**Rattus norvegicus Sorting nexin-14 (Snx14) [A0A8I5YBU7]**

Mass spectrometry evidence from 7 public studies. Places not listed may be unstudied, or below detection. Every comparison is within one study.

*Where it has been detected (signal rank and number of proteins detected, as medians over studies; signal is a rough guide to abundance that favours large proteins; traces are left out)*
- frontal cortex | no. 3600 of 6700 (1 study)
- spinal cord | no. 3900 of 6900 (2 studies, 3800 to 3900)
- bone marrow mesenchymal stromal cells | no. 4300 of 7300 (1 study)
- hippocampus | no. 5300 of 8500 (2 studies, 5100 to 5500)

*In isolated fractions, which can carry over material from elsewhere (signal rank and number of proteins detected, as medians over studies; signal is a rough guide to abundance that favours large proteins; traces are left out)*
- L6 myoblasts, membranes | no. 1800 of 6200 (1 study)